fbxa-14, F-box A protein in Caenorhabditis elegans

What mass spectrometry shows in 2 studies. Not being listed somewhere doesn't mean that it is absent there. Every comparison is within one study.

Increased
UV-B (60 mJ/cm2, 6 h) vs mock treatment [whole L1 larvae of Caenorhabditis elegans (wild type N2)]: 2.7-fold (n=5)
UV-B (60 mJ/cm2, 6 h) vs mock treatment [whole L1 larvae of Caenorhabditis elegans lin-52(n771) mutants]: 2.8-fold (n=5)

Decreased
adult day 12 vs adult day 2, both control RNAi [whole adult Caenorhabditis elegans worms fed E. coli HT115]: 1.6-fold (n=5)